Title: LMOD2 – leiomodin 2 (cardiac), Sus scrofa

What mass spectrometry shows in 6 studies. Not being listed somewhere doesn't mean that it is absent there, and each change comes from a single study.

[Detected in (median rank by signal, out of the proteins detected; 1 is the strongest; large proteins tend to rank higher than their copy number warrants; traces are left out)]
longissimus dorsi muscle — #1000 of 5100 (1 study)
skeletal muscle — #880 of 3000 (1 study)
heart left ventricle — #920 of 2400 (2 studies, 700 to 1100)
right ventricle — #1700 of 5000 (1 study)
heart — #1200 of 2400 (1 study)
right atrium — #1900 of 5200 (1 study)
left ventricle — #1900 of 5000 (1 study)
left atrium — #2100 of 5200 (1 study)